Macaca mulatta NTM – Neurotrimin [H9FV42]

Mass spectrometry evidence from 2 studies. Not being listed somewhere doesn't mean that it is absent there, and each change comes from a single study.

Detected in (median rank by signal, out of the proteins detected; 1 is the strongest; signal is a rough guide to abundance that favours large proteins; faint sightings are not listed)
• hippocampus [rank 840 of 5800 (1 study)]
• thyroid gland [rank 990 of 5000 (1 study)]
• entorhinal cortex [rank 780 of 1300 (1 study)]
• dorsolateral prefrontal cortex [rank 730 of 1100 (1 study)]
• primary visual cortex [rank 800 of 1200 (1 study)]